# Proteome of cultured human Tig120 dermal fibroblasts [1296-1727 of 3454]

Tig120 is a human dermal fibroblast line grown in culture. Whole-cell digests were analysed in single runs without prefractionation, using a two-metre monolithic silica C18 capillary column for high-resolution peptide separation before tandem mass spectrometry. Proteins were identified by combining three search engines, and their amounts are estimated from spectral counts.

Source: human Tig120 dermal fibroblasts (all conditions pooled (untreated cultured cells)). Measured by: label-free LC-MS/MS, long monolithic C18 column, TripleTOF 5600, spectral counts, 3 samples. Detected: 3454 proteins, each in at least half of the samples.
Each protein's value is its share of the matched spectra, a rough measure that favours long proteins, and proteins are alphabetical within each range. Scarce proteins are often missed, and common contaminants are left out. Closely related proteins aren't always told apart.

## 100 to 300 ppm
* AAK1 – AP2-associated protein kinase 1
* ACACA – Acetyl-CoA carboxylase 1
* ACOX1 – Peroxisomal acyl-coenzyme A oxidase 1
* ACSS2 – Acetyl-coenzyme A synthetase, cytoplasmic
* ACTR1B – Beta-centractin
* ADAM9 – Disintegrin and metalloproteinase domain-containing protein 9
* ADPGK – ADP-dependent glucokinase
* ADSL – Adenylosuccinate lyase
* ADSS2 – Adenylosuccinate synthetase isozyme 2
* AGK – Acylglycerol kinase, mitochondrial
* AHCYL1 – S-adenosylhomocysteine hydrolase-like protein 1
* AHSA1 – Activator of 90 kDa heat shock protein ATPase homolog 1
* AIMP2 – Aminoacyl tRNA synthase complex-interacting multifunctional protein 2
* ALDH16A1 – Aldehyde dehydrogenase family 16 member A1
* ALDH3A2 – Aldehyde dehydrogenase family 3 member A2
* ALDH6A1 – Methylmalonate-semialdehyde/malonate-semialdehyde dehydrogenase [acylating], mitochondrial
* ANKRD13A – Ankyrin repeat domain-containing protein 13A
* ANP32B – Acidic leucine-rich nuclear phosphoprotein 32 family member B
* ANTXR1 – Anthrax toxin receptor 1
* AP1M1 – AP-1 complex subunit mu-1
* AP3S1 – AP-3 complex subunit sigma-1
* API5 – Apoptosis inhibitor 5
* APOBEC3C – DNA dC->dU-editing enzyme APOBEC-3C
* APOL2 – Apolipoprotein L2
* APP – Amyloid-beta precursor protein
* ARFGAP1 – ADP-ribosylation factor GTPase-activating protein 1
* ARFGAP2 – ADP-ribosylation factor GTPase-activating protein 2
* ARFGEF1 – Brefeldin A-inhibited guanine nucleotide-exchange protein 1
* ARFIP1 – Arfaptin-1
* ARHGEF1 – Rho guanine nucleotide exchange factor 1
* ARL3 – ADP-ribosylation factor-like protein 3
* ARMC9 – LisH domain-containing protein ARMC9
* ARPC1A – Actin-related protein 2/3 complex subunit 1A
* ARPC3 – Actin-related protein 2/3 complex subunit 3
* ARPC5L – Actin-related protein 2/3 complex subunit 5-like protein
* ARSA – Arylsulfatase A
* ASAH1 – Acid ceramidase
* ASCC3 – Activating signal cointegrator 1 complex subunit 3
* ASL – Argininosuccinate lyase
* ATG3 – Ubiquitin-like-conjugating enzyme ATG3
* ATP1B3 – Sodium/potassium-transporting ATPase subunit beta-3
* ATP6AP1 – V-type proton ATPase subunit S1
* ATP6V1D – V-type proton ATPase subunit D
* ATP6V1E1 – V-type proton ATPase subunit E 1
* ATP6V1F – V-type proton ATPase subunit F
* ATXN10 – Ataxin-10
* B3GLCT – Beta-1,3-glucosyltransferase
* BAG6 – Large proline-rich protein BAG6
* BCAP31 – B-cell receptor-associated protein 31
* BDH2 – Dehydrogenase/reductase SDR family member 6
* BLVRB – Flavin reductase (NADPH)
* BPNT2 – Golgi-resident adenosine 3',5'-bisphosphate 3'-phosphatase
* BSG – Basigin
* BUB3 – Mitotic checkpoint protein BUB3
* BZW2 – eIF5-mimic protein 1
* CAB39 – Calcium-binding protein 39
* CACNA2D1 – Voltage-dependent calcium channel subunit alpha-2/delta-1
* CARS2 – Probable cysteine--tRNA ligase, mitochondrial
* CAV2 – Caveolin-2
* CBX3 – Chromobox protein homolog 3
* CBX5 – Chromobox protein homolog 5
* CCAR1 – Cell division cycle and apoptosis regulator protein 1
* CCDC22 – Coiled-coil domain-containing protein 22
* CCND1 – G1/S-specific cyclin-D1
* CD9 – CD9 antigen
* CDH2 – Cadherin-2
* CDV3 – Protein CDV3 homolog
* CERCAM – Inactive glycosyltransferase 25 family member 3
* CHCHD3 – MICOS complex subunit MIC19
* CHD4 – Chromodomain-helicase-DNA-binding protein 4
* CHORDC1 – Cysteine and histidine-rich domain-containing protein 1
* CIRBP – Cold-inducible RNA-binding protein
* CLCC1 – Chloride channel CLIC-like protein 1
* CLINT1 – Clathrin interactor 1
* CLIP2 – CAP-Gly domain-containing linker protein 2
* CLTA – Clathrin light chain A
* CMBL – Carboxymethylenebutenolidase homolog
* CNPY3 – Protein canopy homolog 3
* COL16A1 – Collagen alpha-1(XVI) chain
* COLEC12 – Collectin-12
* COPS2 – COP9 signalosome complex subunit 2
* COPS3 – COP9 signalosome complex subunit 3
* COPS5 – COP9 signalosome complex subunit 5
* COPS8 – COP9 signalosome complex subunit 8
* CPOX – Oxygen-dependent coproporphyrinogen-III oxidase, mitochondrial
* CPT1A – Carnitine O-palmitoyltransferase 1, liver isoform
* CSNK2B – Casein kinase II subunit beta
* CSRP2 – Cysteine and glycine-rich protein 2
* CTPS1 – CTP synthase 1
* CTSZ – Cathepsin Z
* CUL1 – Cullin-1
* CUL2 – Cullin-2
* CUL3 – Cullin-3
* CUL4A – Cullin-4A
* CUL5 – Cullin-5
* CYB5A – Cytochrome b5
* CYCS – Cytochrome c
* CYP1B1 – Cytochrome P450 1B1
* DAD1 – Dolichyl-diphosphooligosaccharide--protein glycosyltransferase subunit DAD1
* DAP3 – Small ribosomal subunit protein mS29
* DCLK1 – Serine/threonine-protein kinase DCLK1
* DCPS – m7GpppX diphosphatase
* DCTN3 – Dynactin subunit 3
* DCTN4 – Dynactin subunit 4
* DDAH2 – Putative hydrolase DDAH2
* DDRGK1 – DDRGK domain-containing protein 1
* DDX42 – ATP-dependent RNA helicase DDX42
* DDX46 – Probable ATP-dependent RNA helicase DDX46
* DERL1 – Derlin-1
* DFFA – DNA fragmentation factor subunit alpha
* DHCR24 – Delta(24)-sterol reductase
* DHCR7 – 7-dehydrocholesterol reductase
* DNAJA1 – DnaJ homolog subfamily A member 1
* DNAJB11 – DnaJ homolog subfamily B member 11
* DNAJB4 – DnaJ homolog subfamily B member 4
* DPP9 – Dipeptidyl peptidase 9
* DR1 – Protein Dr1
* DTYMK – Thymidylate kinase
* DUT – Deoxyuridine 5'-triphosphate nucleotidohydrolase, mitochondrial
* DYNLL2 – Dynein light chain 2, cytoplasmic
* DYNLRB1 – Dynein light chain roadblock-type 1
* ECHDC1 – Ethylmalonyl-CoA decarboxylase
* ECI1 – Enoyl-CoA delta isomerase 1, mitochondrial
* ECM1 – Extracellular matrix protein 1
* EHD3 – EH domain-containing protein 3
* EIF1AX – Eukaryotic translation initiation factor 1A, X-chromosomal
* EIF1B – Eukaryotic translation initiation factor 1b
* EIF2AK2 – Interferon-induced, double-stranded RNA-activated protein kinase
* EIF3F – Eukaryotic translation initiation factor 3 subunit F
* EIF3G – Eukaryotic translation initiation factor 3 subunit G
* EIF3J – Eukaryotic translation initiation factor 3 subunit J
* EIF3K – Eukaryotic translation initiation factor 3 subunit K
* EIF4E – Eukaryotic translation initiation factor 4E
* EMC2 – ER membrane protein complex subunit 2
* ENAH – Protein enabled homolog
* ENO2 – Gamma-enolase
* ENOPH1 – Enolase-phosphatase E1
* ENPP1 – Ectonucleotide pyrophosphatase/phosphodiesterase family member 1
* ERC1 – ELKS/Rab6-interacting/CAST family member 1
* ERH – Enhancer of rudimentary homolog
* ERLEC1 – Endoplasmic reticulum lectin 1
* ERLIN1 – Erlin-1
* EXOC2 – Exocyst complex component 2
* EXOC5 – Exocyst complex component 5
* EXOC6B – Exocyst complex component 6B
* EXOC7 – Exocyst complex component 7
* EXOC8 – Exocyst complex component 8
* FAF2 – FAS-associated factor 2
* FAHD1 – Oxaloacetate tautomerase FAHD1, mitochondrial
* FAM114A2 – Protein FAM114A2
* FAM98A – Protein FAM98A
* FARSA – Phenylalanine--tRNA ligase alpha subunit
* FBL – rRNA 2'-O-methyltransferase fibrillarin
* FDFT1 – Squalene synthase
* FDPS – Farnesyl pyrophosphate synthase
* FDXR – NADPH:adrenodoxin oxidoreductase, mitochondrial
* FGF2 – Fibroblast growth factor 2
* FHOD1 – FH1/FH2 domain-containing protein 1
* FIS1 – Mitochondrial fission 1 protein
* FNDC3B – Fibronectin type III domain-containing protein 3B
* FNTA – Protein farnesyltransferase/geranylgeranyltransferase type-1 subunit alpha
* FRMD6 – FERM domain-containing protein 6
* FUBP3 – Far upstream element-binding protein 3
* GALK1 – Galactokinase
* GAS6 – Growth arrest-specific protein 6
* GFM1 – Elongation factor G, mitochondrial
* GIT2 – ARF GTPase-activating protein GIT2
* GLIPR2 – Golgi-associated plant pathogenesis-related protein 1
* GLOD4 – Glyoxalase domain-containing protein 4
* GLRX – Glutaredoxin-1
* GMFB – Glia maturation factor beta
* GMPPA – Mannose-1-phosphate guanylyltransferase regulatory subunit alpha
* GNAI3 – Guanine nucleotide-binding protein G(i) subunit alpha-3
* GNAQ – Guanine nucleotide-binding protein G(q) subunit alpha
* GNG12 – Guanine nucleotide-binding protein G(I)/G(S)/G(O) subunit gamma-12
* GOLIM4 – Golgi integral membrane protein 4
* GOLPH3 – Golgi phosphoprotein 3
* GOPC – Golgi-associated PDZ and coiled-coil motif-containing protein
* GPR89A – Golgi pH regulator A
* GPS1 – COP9 signalosome complex subunit 1
* GPX1 – Glutathione peroxidase 1
* GRB2 – Growth factor receptor-bound protein 2
* GRSF1 – G-rich sequence factor 1
* GTF2I – General transcription factor II-I
* GYS1 – Glycogen [starch] synthase, muscle
* H2AC21 – Histone H2A type 2-B
* HADH – Hydroxyacyl-coenzyme A dehydrogenase, mitochondrial
* HBS1L – HBS1-like protein
* HEBP1 – Heme-binding protein 1
* HK2 – Hexokinase-2
* HLA-A – HLA class I histocompatibility antigen, A alpha chain
* HMGCL – Hydroxymethylglutaryl-CoA lyase, mitochondrial
* HMGCS1 – Hydroxymethylglutaryl-CoA synthase, cytoplasmic
* HNRNPH3 – Heterogeneous nuclear ribonucleoprotein H3
* HS1BP3 – HCLS1-binding protein 3
* IAH1 – Isoamyl acetate-hydrolyzing esterase 1 homolog
* IDE – Insulin-degrading enzyme
* IDH3A – Isocitrate dehydrogenase [NAD] subunit alpha, mitochondrial
* IDI1 – Isopentenyl-diphosphate Delta-isomerase 1
* IFITM3 – Interferon-induced transmembrane protein 3
* ILVBL – 2-hydroxyacyl-CoA lyase 2
* IPO4 – Importin-4
* ITGA3 – Integrin alpha-3
* ITGA4 – Integrin alpha-4
* ITM2B – Integral membrane protein 2B
* ITPA – Inosine triphosphate pyrophosphatase
* IVD – Isovaleryl-CoA dehydrogenase, mitochondrial
* KPNA1 – Importin subunit alpha-5
* LACTB – Serine beta-lactamase-like protein LACTB, mitochondrial
* LAMC1 – Laminin subunit gamma-1
* LAMTOR2 – Ragulator complex protein LAMTOR2
* LDLR – Low-density lipoprotein receptor
* LNPEP – Leucyl-cystinyl aminopeptidase
* LNPK – Endoplasmic reticulum junction formation protein lunapark
* LPCAT1 – Lysophosphatidylcholine acyltransferase 1
* LRP10 – Low-density lipoprotein receptor-related protein 10
* LRRC15 – Leucine-rich repeat-containing protein 15
* LRRFIP1 – Leucine-rich repeat flightless-interacting protein 1
* LSM2 – U6 snRNA-associated Sm-like protein LSm2
* LUZP1 – Leucine zipper protein 1
* MAN2B1 – Lysosomal alpha-mannosidase
* MAP1LC3B2 – Microtubule-associated protein 1 light chain 3 beta 2
* MAP2K2 – Dual specificity mitogen-activated protein kinase kinase 2
* MAP7D1 – MAP7 domain-containing protein 1
* MAVS – Mitochondrial antiviral-signaling protein
* MCM6 – DNA replication licensing factor MCM6
* MCM7 – DNA replication licensing factor MCM7
* MCTS1 – Malignant T-cell-amplified sequence 1
* ME2 – NAD-dependent malic enzyme, mitochondrial
* METAP2 – Methionine aminopeptidase 2
* MGST1 – Microsomal glutathione S-transferase 1
* MIA3 – Transport and Golgi organization protein 1 homolog
* MIF – Macrophage migration inhibitory factor
* MINPP1 – Multiple inositol polyphosphate phosphatase 1
* MPST – 3-mercaptopyruvate sulfurtransferase
* MROH1 – Maestro heat-like repeat-containing protein family member 1
* MT-CO2 – Cytochrome c oxidase subunit 2
* MT2A – Metallothionein-2
* MTAP – S-methyl-5'-thioadenosine phosphorylase
* MTHFD1L – Monofunctional C1-tetrahydrofolate synthase, mitochondrial
* MTX2 – Metaxin-2
* MXRA7 – Matrix-remodeling-associated protein 7
* MXRA8 – Matrix remodeling-associated protein 8
* MYO5A – Unconventional myosin-Va
* MYO9B – Unconventional myosin-IXb
* NAA15 – N-alpha-acetyltransferase 15, NatA auxiliary subunit
* NAE1 – NEDD8-activating enzyme E1 regulatory subunit
* NAT10 – RNA cytidine acetyltransferase
* NAXE – NAD(P)H-hydrate epimerase
* NBAS – NBAS subunit of NRZ tethering complex
* NCBP1 – Nuclear cap-binding protein subunit 1
* NDUFA5 – NADH dehydrogenase [ubiquinone] 1 alpha subcomplex subunit 5
* NDUFB10 – NADH dehydrogenase [ubiquinone] 1 beta subcomplex subunit 10
* NDUFB9 – NADH dehydrogenase [ubiquinone] 1 beta subcomplex subunit 9
* NDUFS7 – NADH dehydrogenase [ubiquinone] iron-sulfur protein 7, mitochondrial
* NEK7 – Serine/threonine-protein kinase Nek7
* NENF – Neudesin
* NFIX – Nuclear factor 1 X-type
* NIPSNAP3A – Protein NipSnap homolog 3A
* NLN – Neurolysin, mitochondrial
* NME1 – Nucleoside diphosphate kinase A
* NONO – Non-POU domain-containing octamer-binding protein
* NPEPL1 – Probable aminopeptidase NPEPL1
* NRDC – Nardilysin
* NSFL1C – NSFL1 cofactor p47
* NSUN2 – RNA cytosine C(5)-methyltransferase NSUN2
* NUDT5 – ADP-sugar pyrophosphatase
* NUP93 – Nuclear pore complex protein Nup93
* NXN – Nucleoredoxin
* OSBPL3 – Oxysterol-binding protein-related protein 3
* PABPC4 – Polyadenylate-binding protein 4
* PAFAH1B2 – Platelet-activating factor acetylhydrolase IB subunit alpha2
* PCDHGC3 – Protocadherin gamma-C3
* PCYT1A – Choline-phosphate cytidylyltransferase A
* PDAP1 – 28 kDa heat- and acid-stable phosphoprotein
* PDCD10 – Programmed cell death protein 10
* PDLIM5 – PDZ and LIM domain protein 5
* PFDN5 – Prefoldin subunit 5
* PFDN6 – Prefoldin subunit 6
* PFN2 – Profilin-2
* PI4KA – Phosphatidylinositol 4-kinase alpha
* PIGS – GPI-anchor transamidase component PIGS
* PITPNB – Phosphatidylinositol transfer protein beta isoform
* PLCB3 – 1-phosphatidylinositol 4,5-bisphosphate phosphodiesterase beta-3
* PLCD1 – 1-phosphatidylinositol 4,5-bisphosphate phosphodiesterase delta-1
* PLEKHO2 – Pleckstrin homology domain-containing family O member 2
* PLOD2 – Procollagen-lysine,2-oxoglutarate 5-dioxygenase 2
* PMM2 – Phosphomannomutase 2
* PMPCA – Mitochondrial-processing peptidase subunit alpha
* PMPCB – Mitochondrial-processing peptidase subunit beta
* PNP – Purine nucleoside phosphorylase
* PPIC – Peptidyl-prolyl cis-trans isomerase C
* PPM1F – Protein phosphatase 1F
* PPP2R2A – Serine/threonine-protein phosphatase 2A 55 kDa regulatory subunit B alpha isoform
* PPP2R5D – Serine/threonine-protein phosphatase 2A 56 kDa regulatory subunit delta isoform
* PPP3CA – Protein phosphatase 3 catalytic subunit alpha
* PPP5C – Serine/threonine-protein phosphatase 5
* PRAF2 – PRA1 family protein 2
* PRKAA1 – 5'-AMP-activated protein kinase catalytic subunit alpha-1
* PRKG2 – cGMP-dependent protein kinase 2
* PRPF31 – U4/U6 small nuclear ribonucleoprotein Prp31
* PRPSAP1 – Phosphoribosyl pyrophosphate synthase-associated protein 1
* PSMB4 – Proteasome subunit beta type-4
* PSMB6 – Proteasome subunit beta type-6
* PSMB7 – Proteasome subunit beta type-7
* PSME3 – Proteasome activator complex subunit 3
* PSMF1 – Proteasome inhibitor PI31 subunit
* PSPC1 – Paraspeckle component 1
* PTGES2 – Prostaglandin E synthase 2
* PTMA – Prothymosin alpha
* PTMS – Parathymosin
* PTRH2 – Peptidyl-tRNA hydrolase 2, mitochondrial
* PUF60 – Poly(U)-binding-splicing factor PUF60
* PURB – Transcriptional regulator protein Pur-beta
* PYCARD – Apoptosis-associated speck-like protein containing a CARD
* PYCR1 – Pyrroline-5-carboxylate reductase 1, mitochondrial
* RAB31 – Ras-related protein Rab-31
* RAB3GAP1 – Rab3 GTPase-activating protein catalytic subunit
* RAB9A – Ras-related protein Rab-9A
* RABEP1 – Rab GTPase-binding effector protein 1
* RAD50 – DNA repair protein RAD50
* RALA – Ras-related protein Ral-A
* RALY – RNA-binding protein Raly
* RARS2 – Probable arginine--tRNA ligase, mitochondrial
* RBM39 – RNA-binding protein 39
* RMDN1 – Regulator of microtubule dynamics protein 1
* RO60 – RNA-binding protein RO60
* ROCK1 – Rho-associated protein kinase 1
* RPL19 – Large ribosomal subunit protein eL19
* RPL29 – Large ribosomal subunit protein eL29
* RPL32 – Large ribosomal subunit protein eL32
* RPL34 – Large ribosomal subunit protein eL34
* RPL35A – Large ribosomal subunit protein eL33
* RPL37A – Large ribosomal subunit protein eL43
* RPRD1B – Regulation of nuclear pre-mRNA domain-containing protein 1B
* RPS15 – Small ribosomal subunit protein uS19
* RPS21 – Small ribosomal subunit protein eS21
* RRAGA – Ras-related GTP-binding protein A
* RRAGC – Ras-related GTP-binding protein C
* RRP12 – RRP12-like protein
* RUFY1 – RUN and FYVE domain-containing protein 1
* SAFB – Scaffold attachment factor B1
* SAMHD1 – Deoxynucleoside triphosphate triphosphohydrolase SAMHD1
* SAMM50 – Sorting and assembly machinery component 50 homolog
* SAR1B – Small COPII coat GTPase SAR1B
* SCAMP3 – Secretory carrier-associated membrane protein 3
* SCCPDH – Saccharopine dehydrogenase-like oxidoreductase
* SDHB – Succinate dehydrogenase [ubiquinone] iron-sulfur subunit, mitochondrial
* SEC16A – Protein transport protein Sec16A
* SEC23IP – SEC23-interacting protein
* SEC24A – Protein transport protein Sec24A
* SELENBP1 – Methanethiol oxidase
* SERPINB2 – Plasminogen activator inhibitor 2
* SERPINE1 – Plasminogen activator inhibitor 1
* SF3B2 – Splicing factor 3B subunit 2
* SH3GLB1 – Endophilin-B1
* SH3KBP1 – SH3 domain-containing kinase-binding protein 1
* SLC12A4 – Solute carrier family 12 member 4
* SLC35B2 – Adenosine 3'-phospho 5'-phosphosulfate transporter 1
* SLC39A7 – Zinc transporter SLC39A7
* SLC44A1 – Choline transporter-like protein 1
* SMPD1 – Sphingomyelin phosphodiesterase
* SNRNP70 – U1 small nuclear ribonucleoprotein 70 kDa
* SNRPA1 – U2 small nuclear ribonucleoprotein A'
* SNRPD3 – Small nuclear ribonucleoprotein Sm D3
* SNU13 – NHP2-like protein 1
* SNX18 – Sorting nexin-18
* SNX8 – Sorting nexin-8
* SPART – Spartin
* SPCS2 – Signal peptidase complex subunit 2
* SPR – Sepiapterin reductase
* SPTLC1 – Serine palmitoyltransferase 1
* SRC – Proto-oncogene tyrosine-protein kinase Src
* SRGAP1 – SLIT-ROBO Rho GTPase-activating protein 1
* SRP14 – Signal recognition particle 14 kDa protein
* SRSF6 – Serine/arginine-rich splicing factor 6
* SRSF7 – Serine/arginine-rich splicing factor 7
* STAM2 – Signal transducing adapter molecule 2
* STAU1 – Double-stranded RNA-binding protein Staufen homolog 1
* STEAP3 – Metalloreductase STEAP3
* STING1 – Stimulator of interferon genes protein
* STK24 – Serine/threonine-protein kinase 24
* STRN – Striatin
* STXBP1 – Syntaxin-binding protein 1
* SUB1 – Activated RNA polymerase II transcriptional coactivator p15
* SUCLG1 – Succinate--CoA ligase [ADP/GDP-forming] subunit alpha, mitochondrial
* TAX1BP3 – Tax1-binding protein 3
* TBC1D5 – TBC1 domain family member 5
* TBCE – Tubulin-specific chaperone E
* TECR – Very-long-chain enoyl-CoA reductase
* TIMM44 – Mitochondrial import inner membrane translocase subunit TIM44
* TM9SF4 – Transmembrane 9 superfamily member 4
* TMED2 – Transmembrane emp24 domain-containing protein 2
* TMSB4X – Thymosin beta-4
* TMTC3 – Protein O-mannosyl-transferase TMTC3
* TMX2 – Thioredoxin-related transmembrane protein 2
* TNPO3 – Transportin-3
* TOR1AIP2 – Torsin-1A-interacting protein 2
* TP53BP1 – TP53-binding protein 1
* TPBG – Trophoblast glycoprotein
* TRAP1 – Heat shock protein 75 kDa, mitochondrial
* TRIO – Triple functional domain protein
* TRPV2 – Transient receptor potential cation channel subfamily V member 2
* TSN – Translin
* TUBB2B – Tubulin beta-2B chain
* TUBB4A – Tubulin beta-4A chain
* TUBG2 – Tubulin gamma-2 chain
* TXLNA – Alpha-taxilin
* TXNDC17 – Thioredoxin domain-containing protein 17
* UBA3 – NEDD8-activating enzyme E1 catalytic subunit
* UBE2D1 – Ubiquitin-conjugating enzyme E2 D1
* UBE2M – NEDD8-conjugating enzyme Ubc12
* UBE2V1 – Ubiquitin-conjugating enzyme E2 variant 1
* UBXN6 – UBX domain-containing protein 6
* UQCRB – Cytochrome b-c1 complex subunit 7
* USP7 – Ubiquitin carboxyl-terminal hydrolase 7
* VAMP2 – Vesicle-associated membrane protein 2
* VAMP7 – Vesicle-associated membrane protein 7
* VAPA – Vesicle-associated membrane protein-associated protein A
* VCAN – Versican core protein
* VPS11 – Vacuolar protein sorting-associated protein 11 homolog
* VPS13C – Intermembrane lipid transfer protein VPS13C
* VPS18 – Vacuolar protein sorting-associated protein 18 homolog
* VPS33A – Vacuolar protein sorting-associated protein 33A
* VPS41 – Vacuolar protein sorting-associated protein 41 homolog
* WASF2 – Actin-binding protein WASF2
* WDFY1 – WD repeat and FYVE domain-containing protein 1
* WFS1 – Wolframin
* XRN2 – 5'-3' exoribonuclease 2
* YKT6 – Synaptobrevin homolog YKT6
* ZC3HAV1 – Zinc finger CCCH-type antiviral protein 1
* ZW10 – Centromere/kinetochore protein zw10 homolog